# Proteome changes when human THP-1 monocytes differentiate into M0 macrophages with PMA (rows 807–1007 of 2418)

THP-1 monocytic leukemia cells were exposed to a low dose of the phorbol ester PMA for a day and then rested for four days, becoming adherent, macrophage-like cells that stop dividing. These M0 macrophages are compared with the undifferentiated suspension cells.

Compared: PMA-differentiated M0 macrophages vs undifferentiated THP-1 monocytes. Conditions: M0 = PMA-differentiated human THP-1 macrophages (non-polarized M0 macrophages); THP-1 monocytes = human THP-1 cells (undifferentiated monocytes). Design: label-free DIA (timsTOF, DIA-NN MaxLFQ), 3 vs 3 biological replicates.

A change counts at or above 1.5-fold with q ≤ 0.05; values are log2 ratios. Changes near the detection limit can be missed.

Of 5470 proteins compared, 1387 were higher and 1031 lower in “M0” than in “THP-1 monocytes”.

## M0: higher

| gene | name | log2 ratio | q |
| --- | --- | --- | --- |
| MXRA7 | Matrix-remodeling-associated protein 7 | +1.5 | 0.03 |
| ACADS | Short-chain specific acyl-CoA dehydrogenase, mitochondrial | +1.5 | 2e-06 |
| STXBP1 | Syntaxin-binding protein 1 | +1.5 | 1e-05 |
| PEX11B | Peroxisomal membrane protein 11B | +1.5 | 5e-06 |
| FYB1 | FYN-binding protein 1 | +1.5 | 0.007 |
| MPC1 | Mitochondrial pyruvate carrier 1 | +1.5 | 0.001 |
| STOM | Stomatin | +1.5 | 7e-07 |
| TMED4 | Transmembrane emp24 domain-containing protein 4 | +1.5 | 1e-05 |
| MAN1B1 | Endoplasmic reticulum mannosyl-oligosaccharide 1,2-alpha-mannosidase | +1.5 | 7e-05 |
| CYB5R1 | NADH-cytochrome b5 reductase 1 | +1.5 | 2e-06 |
| TMEM126A | Transmembrane protein 126A | +1.5 | 5e-07 |
| SLC39A11 | Zinc transporter ZIP11 | +1.5 | 0.0002 |
| PHB2 | Prohibitin-2 | +1.5 | 9e-07 |
| UQCRB | Cytochrome b-c1 complex subunit 7 | +1.5 | 2e-05 |
| CLCN7 | H(+)/Cl(-) exchange transporter 7 | +1.5 | 7e-07 |
| BCAP31 | B-cell receptor-associated protein 31 | +1.5 | 1e-05 |
| PPIC | Peptidyl-prolyl cis-trans isomerase C | +1.5 | 0.001 |
| FRMD8 | FERM domain-containing protein 8 | +1.5 | 0.0001 |
| SCPEP1 | Retinoid-inducible serine carboxypeptidase | +1.5 | 1e-06 |
| SLC25A44 | Solute carrier family 25 member 44 | +1.5 | 0.0004 |
| VMP1 | Vacuole membrane protein 1 | +1.5 | 1e-05 |
| ATP5MF | ATP synthase F(0) complex subunit f, mitochondrial | +1.5 | 2e-05 |
| PRXL2A | Peroxiredoxin-like 2A | +1.5 | 2e-06 |
| PAPSS1 | Bifunctional 3'-phosphoadenosine 5'-phosphosulfate synthase 1 | +1.5 | 7e-07 |
| PCK2 | Phosphoenolpyruvate carboxykinase [GTP], mitochondrial | +1.5 | 3e-06 |
| OCIAD1 | OCIA domain-containing protein 1 | +1.5 | 7e-07 |
| PBXIP1 | Pre-B-cell leukemia transcription factor-interacting protein 1 | +1.5 | 2e-06 |
| LGALS9 | Galectin-9 | +1.5 | 1e-06 |
| SLC27A4 | Long-chain fatty acid transport protein 4 | +1.5 | 6e-06 |
| IDH3G | Isocitrate dehydrogenase [NAD] subunit gamma, mitochondrial | +1.5 | 2e-05 |
| PACSIN2 | Protein kinase C and casein kinase substrate in neurons protein 2 | +1.5 | 4e-06 |
| NLRX1 | NLR family member X1 | +1.5 | 2e-06 |
| CD59 | CD59 glycoprotein | +1.5 | 7e-06 |
| ENO2 | Gamma-enolase | +1.5 | 1e-05 |
| OSBPL11 | Oxysterol-binding protein-related protein 11 | +1.5 | 0.0007 |
| RRAGC | Ras-related GTP-binding protein C | +1.5 | 1e-06 |
| PARS2 | Probable proline--tRNA ligase, mitochondrial | +1.5 | 0.004 |
| FLNA | Filamin-A | +1.5 | 3e-07 |
| CRYL1 | Lambda-crystallin homolog | +1.5 | 2e-05 |
| DMAC2L | ATP synthase subunit s, mitochondrial | +1.5 | 8e-05 |
| IDH3A | Isocitrate dehydrogenase [NAD] subunit alpha, mitochondrial | +1.5 | 1e-06 |
| NDUFA11 | NADH dehydrogenase [ubiquinone] 1 alpha subcomplex subunit 11 | +1.5 | 5e-05 |
| CALCOCO1 | Calcium-binding and coiled-coil domain-containing protein 1 | +1.5 | 0.01 |
| HEBP1 | Heme-binding protein 1 | +1.5 | 7e-07 |
| SLC25A46 | Mitochondrial outer membrane protein SLC25A46 | +1.5 | 0.0003 |
| ATP5PB | ATP synthase peripheral stalk subunit b, mitochondrial | +1.5 | 9e-06 |
| DHRS7 | Dehydrogenase/reductase SDR family member 7 | +1.5 | 9e-07 |
| BRK1 | Protein BRICK1 | +1.5 | 0.0005 |
| CPPED1 | Serine/threonine-protein phosphatase CPPED1 | +1.5 | 2e-06 |
| VDAC2 | Non-selective voltage-gated ion channel VDAC2 | +1.5 | 7e-06 |
| FABP5 | Fatty acid-binding protein 5 | +1.5 | 6e-07 |
| MYO5A | Unconventional myosin-Va | +1.5 | 4e-05 |
| LONP1 | Lon protease homolog, mitochondrial | +1.5 | 4e-07 |
| MTCH2 | Mitochondrial carrier homolog 2 | +1.4 | 3e-06 |
| ABCC1 | Multidrug resistance-associated protein 1 | +1.4 | 2e-05 |
| SLC25A22 | Mitochondrial glutamate carrier 1 | +1.4 | 2e-06 |
| HIBCH | 3-hydroxyisobutyryl-CoA hydrolase, mitochondrial | +1.4 | 1e-06 |
| ODR4 | Protein odr-4 homolog | +1.4 | 1e-05 |
| GIMAP2 | GTPase IMAP family member 2 | +1.4 | 0.005 |
| TEFM | Transcription elongation factor, mitochondrial | +1.4 | 0.006 |
| COX7C | Cytochrome c oxidase subunit 7C, mitochondrial | +1.4 | 0.0008 |
| FIG4 | Polyphosphoinositide phosphatase | +1.4 | 0.0008 |
| SNX9 | Sorting nexin-9 | +1.4 | 3e-05 |
| ABHD12 | Lysophosphatidylserine lipase ABHD12 | +1.4 | 5e-07 |
| TMLHE | Trimethyllysine dioxygenase, mitochondrial | +1.4 | 4e-05 |
| ARHGAP26 | Rho GTPase-activating protein 26 | +1.4 | 0.003 |
| ARL6IP1 | ADP-ribosylation factor-like protein 6-interacting protein 1 | +1.4 | 4e-06 |
| GUSB | Beta-glucuronidase | +1.4 | 2e-06 |
| CAMK2D | Calcium/calmodulin-dependent protein kinase type II subunit delta | +1.4 | 2e-06 |
| ATP5F1A | ATP synthase F(1) complex subunit alpha, mitochondrial | +1.4 | 3e-07 |
| LMF2 | Lipase maturation factor 2 | +1.4 | 1e-05 |
| NADK | NAD kinase | +1.4 | 0.002 |
| SPR | Sepiapterin reductase | +1.4 | 2e-05 |
| CAB39L | Calcium-binding protein 39-like | +1.4 | 0.0007 |
| ASPH | Aspartyl/asparaginyl beta-hydroxylase | +1.4 | 1e-05 |
| MGAT1 | Alpha-1,3-mannosyl-glycoprotein 2-beta-N-acetylglucosaminyltransferase | +1.4 | 3e-05 |
| APPL2 | DCC-interacting protein 13-beta | +1.4 | 0.002 |
| CD40 | Tumor necrosis factor receptor superfamily member 5 | +1.4 | 0.001 |
| NAGLU | Alpha-N-acetylglucosaminidase | +1.4 | 0.0002 |
| TM9SF1 | Transmembrane 9 superfamily member 1 | +1.4 | 1e-06 |
| POFUT2 | GDP-fucose protein O-fucosyltransferase 2 | +1.4 | 2e-06 |
| RAB4B | Ras-related protein Rab-4B | +1.4 | 1e-06 |
| DHRS4 | Dehydrogenase/reductase SDR family member 4 | +1.4 | 7e-05 |
| MMAA | Methylmalonic aciduria type A protein, mitochondrial | +1.4 | 7e-05 |
| IDH3B | Isocitrate dehydrogenase [NAD] subunit beta, mitochondrial | +1.4 | 4e-06 |
| MTX2 | Metaxin-2 | +1.4 | 0.0001 |
| GLUD2 | Glutamate dehydrogenase 2, mitochondrial | +1.4 | 0.0007 |
| ATP6V1H | V-type proton ATPase subunit H | +1.4 | 1e-06 |
| ADAM9 | Disintegrin and metalloproteinase domain-containing protein 9 | +1.4 | 2e-05 |
| TMEM33 | Transmembrane protein 33 | +1.4 | 2e-05 |
| CCDC127 | Coiled-coil domain-containing protein 127 | +1.4 | 4e-05 |
| CISD1 | CDGSH iron-sulfur domain-containing protein 1 | +1.4 | 0.0002 |
| TSPO | Translocator protein | +1.4 | 4e-05 |
| TMEM164 | Transmembrane protein 164 | +1.4 | 0.007 |
| HSD17B4 | Peroxisomal multifunctional enzyme type 2 | +1.4 | 3e-07 |
| DOCK10 | Dedicator of cytokinesis protein 10 | +1.4 | 2e-06 |
| NNT | NAD(P) transhydrogenase, mitochondrial | +1.4 | 5e-07 |
| RER1 | Protein RER1 | +1.4 | 1e-05 |
| SPG21 | Maspardin | +1.4 | 9e-07 |
| NCF1 | Neutrophil cytosol factor 1 | +1.4 | 0.0002 |

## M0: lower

| gene | description | log2 ratio | q |
| --- | --- | --- | --- |
| ZNF217 | Zinc finger protein 217 | -1.1 | 0.003 |
| APP | Amyloid-beta precursor protein | -1.1 | 0.03 |
| CAD | Multifunctional protein CAD | -1.1 | 2e-06 |
| CNOT8 | CCR4-NOT transcription complex subunit 8 | -1.1 | 0.006 |
| SMARCC1 | SWI/SNF complex subunit SMARCC1 | -1.1 | 0.0002 |
| IRF2BP1 | Interferon regulatory factor 2-binding protein 1 | -1.1 | 0.0007 |
| LST1 | Leukocyte-specific transcript 1 protein | -1.1 | 2e-05 |
| DDX20 | Probable ATP-dependent RNA helicase DDX20 | -1.0 | 1e-05 |
| PALS2 | Protein PALS2 | -1.0 | 0.0001 |
| GTPBP4 | GTP-binding protein 4 | -1.0 | 6e-06 |
| CAP2 | Adenylyl cyclase-associated protein 2 | -1.0 | 0.0002 |
| RFC1 | Replication factor C subunit 1 | -1.0 | 0.0006 |
| RRP15 | RRP15-like protein | -1.0 | 8e-05 |
| RPL35A | Large ribosomal subunit protein eL33 | -1.0 | 0.006 |
| LARP1 | La-related protein 1 | -1.0 | 4e-05 |
| PPM1G | Protein phosphatase 1G | -1.0 | 5e-06 |
| WAS | Actin nucleation-promoting factor WAS | -1.0 | 9e-06 |
| RPL26 | Large ribosomal subunit protein uL24 | -1.0 | 0.0009 |
| PYCARD | Apoptosis-associated speck-like protein containing a CARD | -1.0 | 2e-06 |
| TBCC | Tubulin-specific chaperone C | -1.0 | 1e-05 |
| PPP3R1 | Calcineurin subunit B type 1 | -1.0 | 0.0007 |
| PAFAH1B3 | Platelet-activating factor acetylhydrolase IB subunit alpha1 | -1.0 | 7e-05 |
| NOC4L | Nucleolar complex protein 4 homolog | -1.0 | 8e-05 |
| SUGT1 | Protein SGT1 homolog | -1.0 | 9e-06 |
| KDM1A | Lysine-specific histone demethylase 1A | -1.0 | 9e-06 |
| LLPH | Protein LLP homolog | -1.0 | 0.005 |
| TTC1 | Tetratricopeptide repeat protein 1 | -1.0 | 5e-06 |
| RRP7A | Ribosomal RNA-processing protein 7 homolog A | -1.0 | 0.001 |
| POLR1E | DNA-directed RNA polymerase I subunit RPA49 | -1.0 | 3e-05 |
| PBX2 | Pre-B-cell leukemia transcription factor 2 | -1.0 | 0.002 |
| SLC2A5 | Solute carrier family 2, facilitated glucose transporter member 5 | -1.0 | 0.002 |
| MBD3 | Methyl-CpG-binding domain protein 3 | -1.0 | 0.0002 |
| YBX3 | Y-box-binding protein 3 | -1.0 | 1e-05 |
| HSP90AA4P | Putative heat shock protein HSP 90-alpha A4 | -1.0 | 0.004 |
| CTPS2 | CTP synthase 2 | -1.0 | 2e-05 |
| ZMYM4 | Zinc finger MYM-type protein 4 | -1.0 | 0.0008 |
| FOXK1 | Forkhead box protein K1 | -1.0 | 6e-06 |
| HPF1 | Histone PARylation factor 1 | -1.0 | 0.0004 |
| GNL3 | Guanine nucleotide-binding protein-like 3 | -1.0 | 0.0001 |
| DIAPH1 | Protein diaphanous homolog 1 | -1.0 | 7e-06 |
| CFD | Complement factor D | -1.0 | 0.005 |
| HLA-DRB1 | HLA class II histocompatibility antigen, DRB1 beta chain | -1.0 | 0.0004 |
| ABT1 | Activator of basal transcription 1 | -1.0 | 9e-05 |
| DCPS | m7GpppX diphosphatase | -1.0 | 4e-05 |
| MAP3K20 | Mitogen-activated protein kinase kinase kinase 20 | -1.0 | 0.0003 |
| PYCR2 | Pyrroline-5-carboxylate reductase 2 | -1.0 | 6e-05 |
| MORC3 | MORC family CW-type zinc finger protein 3 | -1.0 | 7e-05 |
| ELP3 | Elongator complex protein 3 | -1.0 | 2e-05 |
| TRMT112 | Multifunctional methyltransferase subunit TRM112-like protein | -1.0 | 0.0001 |
| LYST | Lysosomal-trafficking regulator | -1.0 | 0.0004 |
| BOP1 | Ribosome biogenesis protein BOP1 | -1.0 | 5e-06 |
| RPL27A | Large ribosomal subunit protein uL15 | -1.0 | 1e-05 |
| GEMIN4 | Gem-associated protein 4 | -1.0 | 0.002 |
| MAPRE2 | Microtubule-associated protein RP/EB family member 2 | -1.0 | 8e-05 |
| PRUNE1 | Exopolyphosphatase PRUNE1 | -1.0 | 0.0002 |
| MAP1B | Microtubule-associated protein 1B | -1.0 | 0.0006 |
| PDAP1 | 28 kDa heat- and acid-stable phosphoprotein | -1.0 | 1e-05 |
| EZR | Ezrin | -1.0 | 1e-05 |
| GMPS | GMP synthase [glutamine-hydrolyzing] | -1.0 | 1e-05 |
| MYO18A | Unconventional myosin-XVIIIa | -1.0 | 8e-06 |
| NSMCE3 | Non-structural maintenance of chromosomes element 3 homolog | -1.0 | 0.0005 |
| ORC2 | Origin recognition complex subunit 2 | -1.0 | 8e-05 |
| TBCA | Tubulin-specific chaperone A | -1.0 | 3e-06 |
| SEC24D | Protein transport protein Sec24D | -1.0 | 8e-06 |
| TBCE | Tubulin-specific chaperone E | -1.0 | 2e-05 |
| HTATSF1 | 17S U2 SnRNP complex component HTATSF1 | -1.0 | 6e-06 |
| USP47 | Ubiquitin carboxyl-terminal hydrolase 47 | -1.0 | 0.0005 |
| CASP1 | Caspase-1 | -1.0 | 9e-06 |
| AARSD1 | Alanyl-tRNA editing protein Aarsd1 | -1.0 | 5e-05 |
| FUS | RNA-binding protein FUS | -1.0 | 7e-06 |
| FBXO30 | F-box only protein 30 | -1.0 | 0.0004 |
| HAUS6 | HAUS augmin-like complex subunit 6 | -1.0 | 3e-05 |
| NOL7 | U3 small nucleolar RNA-associated protein NOL7 | -1.0 | 2e-05 |
| ZEB2 | Zinc finger E-box-binding homeobox 2 | -1.0 | 3e-05 |
| DAG1 | Dystroglycan 1 | -1.0 | 0.0004 |
| PBRM1 | Protein polybromo-1 | -1.0 | 5e-05 |
| RCOR3 | REST corepressor 3 | -1.0 | 0.001 |
| TRIM28 | Transcription intermediary factor 1-beta | -1.0 | 8e-06 |
| MTA1 | Metastasis-associated protein MTA1 | -1.0 | 0.001 |
| AP1S1 | AP-1 complex subunit sigma-1A | -1.0 | 0.0003 |
| PTTG1IP | Pituitary tumor-transforming gene 1 protein-interacting protein | -1.0 | 0.0004 |
| DIMT1 | Dimethyladenosine transferase | -1.0 | 0.001 |
| PIAS1 | E3 SUMO-protein ligase PIAS1 | -1.0 | 0.005 |
| XAB2 | Pre-mRNA-splicing factor SYF1 | -1.0 | 3e-05 |
| ARHGAP45 | Rho GTPase-activating protein 45 | -1.0 | 1e-05 |
| SLC7A5 | Large neutral amino acids transporter small subunit 1 | -1.0 | 0.0003 |
| RAB44 | Ras-related protein Rab-44 | -1.0 | 0.004 |
| NT5DC3 | 5'-nucleotidase domain-containing protein 3 | -0.9 | 8e-05 |
| HSPA14 | Heat shock 70 kDa protein 14 | -0.9 | 4e-05 |
| RBM34 | RNA-binding protein 34 | -0.9 | 1e-05 |
| PPIH | Peptidyl-prolyl cis-trans isomerase H | -0.9 | 2e-05 |
| GMDS | GDP-mannose 4,6 dehydratase | -0.9 | 0.001 |
| DTYMK | Thymidylate kinase | -0.9 | 5e-06 |
| CLINT1 | Clathrin interactor 1 | -0.9 | 1e-05 |
| PMVK | Phosphomevalonate kinase | -0.9 | 2e-05 |
| RCL1 | RNA 3'-terminal phosphate cyclase-like protein | -0.9 | 0.001 |
| UTP14A | U3 small nucleolar RNA-associated protein 14 homolog A | -0.9 | 3e-05 |
| ZNF143 | Zinc finger protein 143 | -0.9 | 0.004 |
| LILRB4 | Leukocyte immunoglobulin-like receptor subfamily B member 4 | -0.9 | 0.002 |
| TUBB | Tubulin beta chain | -0.9 | 5e-05 |
| CNBP | CCHC-type zinc finger nucleic acid binding protein | -0.9 | 0.0002 |